# Library-matched metabolites in a methanol extract of the brown seaweed Macrocystis from Kona, Hawaii

Macrocystis is a giant kelp, a brown alga of cool waters. The sample was obtained in Kona, Hawaii, where cold deep seawater is pumped ashore for aquaculture, though the study does not say how this material was grown. Thalli were extracted in 50% aqueous methanol and profiled by untargeted LC-MS/MS, and compounds were named by matching fragment spectra to libraries.

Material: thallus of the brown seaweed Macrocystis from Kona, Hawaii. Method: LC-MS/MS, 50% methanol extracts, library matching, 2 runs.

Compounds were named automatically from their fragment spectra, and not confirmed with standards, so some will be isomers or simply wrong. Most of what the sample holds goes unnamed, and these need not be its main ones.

* Loliolide [seen in 2 of 2 runs]
* N6-Succinyladenosine [seen in 2 of 2 runs]
* Tryptophan [seen in 2 of 2 runs]
* Adenine [seen in 1 of 2 runs]
* Fucoxanthin [seen in 1 of 2 runs]
* N6-Threonylcarbamoyladenosine [seen in 1 of 2 runs]
* Phenylalanine [seen in 1 of 2 runs]
* Riboflavin [seen in 1 of 2 runs]
* Tyramine [seen in 1 of 2 runs]
* Tyrosine [seen in 1 of 2 runs]

Fucoxanthin is the main light-harvesting carotenoid of brown algae and diatoms. Its presence fits the material, as does loliolide, which forms when carotenoids break down. N6-threonylcarbamoyladenosine is a modified nucleoside that occurs in transfer RNA, so it is likely released as RNA turns over.